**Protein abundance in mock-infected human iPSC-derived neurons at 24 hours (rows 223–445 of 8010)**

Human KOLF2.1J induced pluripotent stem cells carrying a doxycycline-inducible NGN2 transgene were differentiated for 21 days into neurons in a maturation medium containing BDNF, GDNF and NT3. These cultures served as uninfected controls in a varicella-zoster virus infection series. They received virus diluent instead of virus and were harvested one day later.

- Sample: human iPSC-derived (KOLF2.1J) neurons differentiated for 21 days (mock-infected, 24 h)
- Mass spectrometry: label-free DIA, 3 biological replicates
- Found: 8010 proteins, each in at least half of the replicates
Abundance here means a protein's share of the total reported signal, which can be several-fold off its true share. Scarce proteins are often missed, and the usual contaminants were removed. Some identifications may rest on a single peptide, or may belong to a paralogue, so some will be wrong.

Symbol,Description,Share (%)
DSTN,Destrin,0.063
CDC42,Cell division control protein 42 homolog,0.063
STRBP,Spermatid perinuclear RNA-binding protein,0.063
RAB14,Ras-related protein Rab-14,0.063
KPNB1,Importin subunit beta-1,0.062
HSPE1,"10 kDa heat shock protein, mitochondrial",0.062
FUS,RNA-binding protein FUS,0.062
RPL14,Large ribosomal subunit protein eL14,0.061
CYB5R3,NADH-cytochrome b5 reductase 3,0.061
RPS3,Small ribosomal subunit protein uS3,0.061
RPS9,Small ribosomal subunit protein uS4,0.061
PCBP2,Poly(rC)-binding protein 2,0.06
HNRNPM,Heterogeneous nuclear ribonucleoprotein M,0.06
CCT4,T-complex protein 1 subunit delta,0.06
CALM3/CALM1/CALM2,Calmodulin-3,0.06
ACTR2,Actin-related protein 2,0.06
MAPRE2,Microtubule-associated protein RP/EB family member 2,0.059
CORO1C,Coronin-1C,0.059
PRKAR2B,cAMP-dependent protein kinase type II-beta regulatory subunit,0.059
STMN1,Stathmin,0.058
ALMS1,Centrosome-associated protein ALMS1,0.058
RPS14,Small ribosomal subunit protein uS11,0.057
RALB/RALA,Ras-related protein Ral-B,0.057
MAPRE3,Microtubule-associated protein RP/EB family member 3,0.057
PSMA4,Proteasome subunit alpha type-4,0.057
IGF2BP1,Insulin-like growth factor 2 mRNA-binding protein 1,0.057
RAB3D/RAB3B/RAB3C,Ras-related protein Rab-3D,0.056
ACTC1/ACTA2/ACTA1/…,"Actin, alpha cardiac muscle 1",0.056
KLC1/KLC2,Kinesin light chain 1,0.056
HMGB1/HMGB1P1,High mobility group protein B1,0.056
MAPRE1,Microtubule-associated protein RP/EB family member 1,0.056
CXADR,Coxsackievirus and adenovirus receptor,0.056
MYO5A,Unconventional myosin-Va,0.056
CANX,Calnexin,0.055
SYT2/SYT1/SYT5,Synaptotagmin-2,0.055
ATP5PB,"ATP synthase peripheral stalk subunit b, mitochondrial",0.055
TAGLN3,Transgelin-3,0.055
HYOU1,Hypoxia up-regulated protein 1,0.055
NONO,Non-POU domain-containing octamer-binding protein,0.055
RACK1,Small ribosomal subunit protein RACK1,0.055
SFPQ,"Splicing factor, proline- and glutamine-rich",0.055
NPEPPS/NPEPPSL1,Puromycin-sensitive aminopeptidase,0.055
PSMA7,Proteasome subunit alpha type-7,0.055
CALR,Calreticulin,0.055
RBMX/RBMXL1,"RNA-binding motif protein, X chromosome",0.054
ARPC4,Actin-related protein 2/3 complex subunit 4,0.054
PSMA1,Proteasome subunit alpha type-1,0.054
MACROH2A1,Core histone macro-H2A.1,0.054
PHB1,Prohibitin 1,0.054
RPS7,Small ribosomal subunit protein eS7,0.054
CCT6A,T-complex protein 1 subunit zeta,0.054
HNRNPA0,Heterogeneous nuclear ribonucleoprotein A0,0.053
DBN1,Drebrin,0.053
RPL28,Large ribosomal subunit protein eL28,0.053
SPTBN1,"Spectrin beta chain, non-erythrocytic 1",0.053
CNDP2,Cytosolic non-specific dipeptidase,0.053
ACTR3,Actin-related protein 3,0.053
UBE2N,Ubiquitin-conjugating enzyme E2 N,0.052
CRABP1,Cellular retinoic acid-binding protein 1,0.052
ACO2,"Aconitate hydratase, mitochondrial",0.052
CCT7,T-complex protein 1 subunit eta,0.052
PHGDH,D-3-phosphoglycerate dehydrogenase,0.052
PAFAH1B1,Platelet-activating factor acetylhydrolase IB subunit beta,0.052
RPS25,Small ribosomal subunit protein eS25,0.051
PRDX6,Peroxiredoxin-6,0.051
EIF5A2/EIF5A/EIF5AL1,Eukaryotic translation initiation factor 5A-2,0.051
RPS8,Small ribosomal subunit protein eS8,0.051
CYRIB,CYFIP-related Rac1 interactor B,0.051
PSMB6,Proteasome subunit beta type-6,0.05
RAB3A,Ras-related protein Rab-3A,0.05
SRSF7,Serine/arginine-rich splicing factor 7,0.05
RPS16,Small ribosomal subunit protein uS9,0.05
RPL13,Large ribosomal subunit protein eL13,0.05
CAPZB,F-actin-capping protein subunit beta,0.05
ELAVL4,ELAV-like protein 4,0.05
SERPINB9,Serpin B9,0.049
C1QBP,"Complement component 1 Q subcomponent-binding protein, mitochondrial",0.049
SRSF4/SRSF6,Serine/arginine-rich splicing factor 4,0.049
HNRNPR,Heterogeneous nuclear ribonucleoprotein R,0.049
PSMB2,Proteasome subunit beta type-2,0.049
PSIP1,PC4 and SFRS1-interacting protein,0.049
ADD1,Alpha-adducin,0.049
GLOD4,Glyoxalase domain-containing protein 4,0.048
ALCAM,CD166 antigen,0.048
RPL7,Large ribosomal subunit protein uL30,0.048
RHOA/RHOC/RHOB,Transforming protein RhoA,0.048
FAU,Ubiquitin-like FUBI-ribosomal protein eS30 fusion protein,0.048
SYP,Synaptophysin,0.048
ALDH7A1,Alpha-aminoadipic semialdehyde dehydrogenase,0.047
USP14,Ubiquitin carboxyl-terminal hydrolase 14,0.047
SNRPE,Small nuclear ribonucleoprotein E,0.047
NANS,N-acetylneuraminate-9-phosphate synthase,0.047
RPS2,Small ribosomal subunit protein uS5,0.047
SEPTIN5,Septin-5,0.047
RTN3,Reticulon-3,0.046
MT-ATP6,ATP synthase F(0) complex subunit a,0.046
THY1,Thy-1 membrane glycoprotein,0.046
CIRBP,Cold-inducible RNA-binding protein,0.046
HSPA12A,Heat shock 70 kDa protein 12A,0.046
RAP1B/RAP1A,Ras-related protein Rap-1b,0.046
LASP1,LIM and SH3 domain protein 1,0.046
RPS4X/RPS4Y2,"Small ribosomal subunit protein eS4, X isoform",0.046
GDAP1L1,Ganglioside-induced differentiation-associated protein 1-like 1,0.046
ADH5,Alcohol dehydrogenase class-3,0.045
UBE2V2,Ubiquitin-conjugating enzyme E2 variant 2,0.045
DLST,"Dihydrolipoyllysine-residue succinyltransferase component of 2-oxoglutarate dehydrogenase complex, mitochondrial",0.045
PSMA6,Proteasome subunit alpha type-6,0.045
FH,"Fumarate hydratase, mitochondrial",0.044
ATP6V0D1,V-type proton ATPase subunit d 1,0.044
XRCC5,X-ray repair cross-complementing protein 5,0.044
SRP14,Signal recognition particle 14 kDa protein,0.044
H2BC20P/H2BC19P/H2BC17/…,Putative histone H2B type 2-C,0.044
GOT1,"Aspartate aminotransferase, cytoplasmic",0.044
BLMH,Bleomycin hydrolase,0.043
KHDRBS1,"KH domain-containing, RNA-binding, signal transduction-associated protein 1",0.043
RPS13,Small ribosomal subunit protein uS15,0.043
ILF2,Interleukin enhancer-binding factor 2,0.043
AP2A2/AP2A1,AP-2 complex subunit alpha-2,0.043
IMPA1,Inositol monophosphatase 1,0.043
ARL6IP5,PRA1 family protein 3,0.043
NCL,Nucleolin,0.043
MAP6,Microtubule-associated protein 6,0.043
TRAP1,"Heat shock protein 75 kDa, mitochondrial",0.042
GNAQ,Guanine nucleotide-binding protein G(q) subunit alpha,0.042
GANAB,Neutral alpha-glucosidase AB,0.042
TRIM2,Tripartite motif-containing protein 2,0.042
RPLP0,Large ribosomal subunit protein uL10,0.042
RPS28,Small ribosomal subunit protein eS28,0.042
RPL12,Large ribosomal subunit protein uL11,0.042
SUB1,Activated RNA polymerase II transcriptional coactivator p15,0.042
PPP1CA/PPP1CB/PPP1CC,Serine/threonine-protein phosphatase PP1-alpha catalytic subunit,0.042
RPL22,Large ribosomal subunit protein eL22,0.041
AHCY,Adenosylhomocysteinase,0.041
VAPA,Vesicle-associated membrane protein-associated protein A,0.041
HSD17B10,3-hydroxyacyl-CoA dehydrogenase type-2,0.041
RAB5B,Ras-related protein Rab-5B,0.041
SYNCRIP,Heterogeneous nuclear ribonucleoprotein Q,0.041
RPL27,Large ribosomal subunit protein eL27,0.041
MYH10/MYH14,Myosin-10,0.041
ALDH1A2/ALDH2,Retinal dehydrogenase 2,0.041
COX7A2,"Cytochrome c oxidase subunit 7A2, mitochondrial",0.041
HNRNPL,Heterogeneous nuclear ribonucleoprotein L,0.041
RPS23,Small ribosomal subunit protein uS12,0.04
AP2M1,AP-2 complex subunit mu,0.04
HP1BP3,Heterochromatin protein 1-binding protein 3,0.04
RPL10A,Large ribosomal subunit protein uL1,0.04
RPL31,Large ribosomal subunit protein eL31,0.04
NME1,Nucleoside diphosphate kinase A,0.04
PGM2L1,"Glucose 1,6-bisphosphate synthase",0.04
XRCC6,X-ray repair cross-complementing protein 6,0.04
RPL30,Large ribosomal subunit protein eL30,0.04
DHX9,ATP-dependent RNA helicase A,0.04
RPS15A,Small ribosomal subunit protein uS8,0.04
ST13P5/ST13,Putative protein FAM10A5,0.039
HACD3,Very-long-chain (3R)-3-hydroxyacyl-CoA dehydratase 3,0.039
RPL18,Large ribosomal subunit protein eL18,0.039
PABPC1/PABPC1L,Polyadenylate-binding protein 1,0.039
RPL23A,Large ribosomal subunit protein uL23,0.039
CYCS,Cytochrome c,0.039
RPL7A,Large ribosomal subunit protein eL8,0.039
ATP6V1E1,V-type proton ATPase subunit E 1,0.039
ACTR1A,Alpha-centractin,0.039
MSN,Moesin,0.039
RPS3A,Small ribosomal subunit protein eS1,0.039
SNRPD3,Small nuclear ribonucleoprotein Sm D3,0.038
ARPC2,Actin-related protein 2/3 complex subunit 2,0.038
APEX1,DNA repair nuclease/redox regulator APEX1,0.038
HNRNPDL,Heterogeneous nuclear ribonucleoprotein D-like,0.038
AP2S1,AP-2 complex subunit sigma,0.038
DDAH1,"N(G),N(G)-dimethylarginine dimethylaminohydrolase 1",0.038
HNRNPUL2,Heterogeneous nuclear ribonucleoprotein U-like protein 2,0.038
PSMC3,26S proteasome regulatory subunit 6A,0.037
CTSB,Cathepsin B,0.037
ANK2,Ankyrin-2,0.037
PPA1,Inorganic pyrophosphatase,0.037
SRSF2,Serine/arginine-rich splicing factor 2,0.037
PSMB7,Proteasome subunit beta type-7,0.037
AP1B1/AP2B1,AP-1 complex subunit beta-1,0.036
RPL26/RPL26L1,Large ribosomal subunit protein uL24,0.036
MTCH2,Mitochondrial carrier homolog 2,0.036
RPL18A,Large ribosomal subunit protein eL20,0.036
POTEI/POTEJ/POTEF/…,POTE ankyrin domain family member I,0.036
OLA1,Obg-like ATPase 1,0.036
SOD1,Superoxide dismutase [Cu-Zn],0.036
CMPK1,UMP-CMP kinase,0.035
GLUD1/GLUD2,"Glutamate dehydrogenase 1, mitochondrial",0.035
PSMC1,26S proteasome regulatory subunit 4,0.035
ARPC3,Actin-related protein 2/3 complex subunit 3,0.035
HAGH,"Hydroxyacylglutathione hydrolase, mitochondrial",0.035
HMGA1,High mobility group protein HMG-I/HMG-Y,0.035
OXCT1,"Succinyl-CoA:3-ketoacid coenzyme A transferase 1, mitochondrial",0.035
RPL11,Large ribosomal subunit protein uL5,0.035
ESD,S-formylglutathione hydrolase,0.035
RPN1,Dolichyl-diphosphooligosaccharide--protein glycosyltransferase subunit 1,0.034
GPC2,Glypican-2,0.034
SUCLA2,"Succinate--CoA ligase [ADP-forming] subunit beta, mitochondrial",0.034
PDHA1/PDHA2,"Pyruvate dehydrogenase E1 component subunit alpha, somatic form, mitochondrial",0.034
MAP4,Microtubule-associated protein 4,0.034
ACAT1,"Acetyl-CoA acetyltransferase, mitochondrial",0.034
VPS35,Vacuolar protein sorting-associated protein 35,0.034
HSP90AB4P,Putative heat shock protein HSP 90-beta 4,0.034
PTPA,Serine/threonine-protein phosphatase 2A activator,0.034
TXNL1,Thioredoxin-like protein 1,0.034
FKBP3,Peptidyl-prolyl cis-trans isomerase FKBP3,0.034
MYEF2,Myelin expression factor 2,0.034
RPL15,Large ribosomal subunit protein eL15,0.034
YBX1/YBX3/YBX2,Y-box-binding protein 1,0.033
GARS1,Glycine--tRNA ligase,0.033
TXN,Thioredoxin,0.033
RPL3,Large ribosomal subunit protein uL3,0.033
SLC25A11,Mitochondrial 2-oxoglutarate/malate carrier protein,0.033
TMEM35A,Novel acetylcholine receptor chaperone,0.033
ARL3,ADP-ribosylation factor-like protein 3,0.033
CTTN,Src substrate cortactin,0.033
ARPC1A,Actin-related protein 2/3 complex subunit 1A,0.033
ELAVL2,ELAV-like protein 2,0.033
SEPTIN6,Septin-6,0.033
ISYNA1,Inositol-3-phosphate synthase 1,0.032
TBCB,Tubulin-folding cofactor B,0.032
RPL23,Large ribosomal subunit protein uL14,0.032
SPTAN1,"Spectrin alpha chain, non-erythrocytic 1",0.032
ARL8A,ADP-ribosylation factor-like protein 8A,0.032
GLRX3,Glutaredoxin-3,0.032